## Large ribosomal subunit protein eL24B (RPL24B), Saccharomyces cerevisiae

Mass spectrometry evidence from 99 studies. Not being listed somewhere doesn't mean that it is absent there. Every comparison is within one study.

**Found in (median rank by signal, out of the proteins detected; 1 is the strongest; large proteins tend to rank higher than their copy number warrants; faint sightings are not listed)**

cultured cells — #430 of 3000 (83 studies, middle half 170 to 670)
colonies — #430 of 2500 (1 study)
meiotic cells — #960 of 2600 (1 study)

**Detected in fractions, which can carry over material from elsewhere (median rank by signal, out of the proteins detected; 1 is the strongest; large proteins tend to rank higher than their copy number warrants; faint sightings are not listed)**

cultured cells, 78,000 g pellet — #94 of 2800 (1 study)
cultured cells, 24,000 g pellet — #120 of 3400 (1 study)
cultured cells, 12,000 g pellet — #160 of 3600 (1 study)
cultured cells, vacuolar membrane — #150 of 2600 (1 study)
cultured cells, cytosol — #160 of 2600 (1 study)
cultured cells, 1,000 g pellet — #220 of 3900 (1 study)
cultured cells, ribosomes — #150 of 1900 (1 study)
cultured cells, carbonate-washed membranes — #210 of 2900 (1 study)
cultured cells, 6,000 g pellet — #260 of 4000 (1 study)
cultured cells, 3,000 g pellet — #250 of 3900 (1 study)
cultured cells, polysome fraction F4 — #120 of 810 (1 study)
cultured cells, soluble fraction — #190 of 1800 (3 studies, 84 to 300)
cultured cells, monosome fraction F1 — #140 of 1000 (1 study)
cultured cells, mitochondria — #280 of 3000 (3 studies, 190 to 670)
cultured cells, heavy polysome fraction F5 — #140 of 680 (1 study)
cultured cells, polysome fraction F3 — #160 of 840 (1 study)
cultured cells, pellet fraction (high molecular weight complexes) — #170 of 830 (1 study)
cultured cells, chromatin — #370 of 4000 (1 study)
cultured cells, ER membranes, Rtn1 immunoisolation — #290 of 2300 (1 study)
cultured cells, nucleus — #350 of 3400 (2 studies, 110 to 590)
cultured cells, polysome fraction F2 (disomes) — #180 of 920 (1 study)
cultured cells, insoluble fraction — #340 of 3000 (2 studies, 76 to 610)
cultured cells, ER membranes, Elo3 immunoisolation — #370 of 2100 (1 study)
cultured cells, crude membranes — #490 of 3500 (1 study)

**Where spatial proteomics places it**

ribosome — yeast cells

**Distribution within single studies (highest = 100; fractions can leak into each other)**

fractions of cultured cells: carbonate-washed membranes 100, crude membranes 46, whole 18, ER membranes, Rtn1 immunoisolation 11
fractions of cultured cells: 100 kDa filter retentate 100, 30 kDa filter retentate 10, 50 kDa filter retentate 4
fractions of cultured cells: 78,000 g pellet 100, 24,000 g pellet 36, cytosol 29, 12,000 g pellet 21, down to 6,000 g pellet 13

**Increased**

nitrogen limitation (C/N 50) vs carbon limitation, in Saccharomyces cerevisiae chemostat cultures at dilution rate 0.2 per hour: 2.3x (n=2)
nitrogen limitation (C/N 115) vs carbon limitation, in Saccharomyces cerevisiae chemostat cultures at dilution rate 0.2 per hour: 3.1x (n=2)
0.45 mM H2O2 (15 min) vs untreated, monosome fraction, in sucrose gradient fractions of formaldehyde-crosslinked cytoplasmic extracts from Saccharomyces cerevisiae BY4741 cells: 4x (n=4)
10 mM 3-AT (15 min) vs untreated, monosome fraction, in sucrose gradient fractions of formaldehyde-crosslinked cytoplasmic extracts from Saccharomyces cerevisiae BY4741 cells: 4x (n=4)
2 h recovery vs YPE growth, wild type, in Saccharomyces cerevisiae cells: 1.6x (n=3)
PMR1 deletion vs wild type, in Saccharomyces cerevisiae cells grown on synthetic minimal glucose medium for 24 h: 1.4x (n=3)

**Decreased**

tunicamycin (4 h) vs untreated, in wild-type Saccharomyces cerevisiae cells grown in SCD medium: 2.1x (n=4)
tunicamycin (4 h) vs untreated, in rpn4 deletion cells, in wild-type Saccharomyces cerevisiae cells grown in SCD medium: 1.6x (n=4)
42 °C for 30 min then recovery at 25 °C vs 25 °C, in soluble fraction of Saccharomyces cerevisiae cultures: 3.3x (n=3)
NatB catalytic subunit (naa20) knockout vs wild type, both in synthetic complete medium at 30 °C, in BY4741 yeast cells: 5.5x (n=4)
42 °C for 60 min vs 25 °C, Hsf1-depleted Msn2/4-deleted cells, in Saccharomyces cerevisiae cells: 2.2x (n=3)
Hsf1 depletion with Msn2/Msn4 deletion vs wild type, at 37 °C for 60 min, in Saccharomyces cerevisiae cells: 1.7x (n=3)
8 mM DTT (2 h) vs untreated, in whole-cell homogenate of Saccharomyces cerevisiae (strain SSY122) cells grown in SCD medium: 1.9x (n=3)
2 ug/ml tunicamycin (3 h) vs untreated, in whole-cell homogenate of Saccharomyces cerevisiae (strain SSY122) cells grown in SCD medium: 1.7x (n=3)
ethanol vs glucose as carbon source, wild type, in Saccharomyces cerevisiae cells: 1.8x (n=4)

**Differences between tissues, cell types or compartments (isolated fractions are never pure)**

pellet vs supernatant fraction, unstressed, in high-speed sedimentation fractions of cross-linked lysate of Saccharomyces cerevisiae cells expressing Myc-tagged Tpk3: 3.8x lower (n=3)
Elo3-isolated ER membranes vs whole cell lysate, in Saccharomyces cerevisiae cells expressing Elo3 bait grown in SCD complete medium: 2.3x higher (n=3)
Rtn1-isolated ER membranes vs whole cell lysate, in Saccharomyces cerevisiae cells expressing Rtn1 bait grown in SCD complete medium: 3x higher (n=3)

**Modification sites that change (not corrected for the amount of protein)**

S7 phosphorylation (P24000): starvation vs exponential growth, in Saccharomyces cerevisiae BY4741 cells: 3.3x lower (n=2)
T52 phosphorylation (P24000): nocodazole mitotic arrest (90 min) vs early S-phase (30 min) after release from G1, in W303 Saccharomyces cerevisiae cells synchronized in G1 with alpha factor and released: 2.3x lower (n=3)
T64 phosphorylation (P24000): nocodazole mitotic arrest (90 min) vs early S-phase (30 min) after release from G1, in W303 Saccharomyces cerevisiae cells synchronized in G1 with alpha factor and released: 1.4x lower (n=3)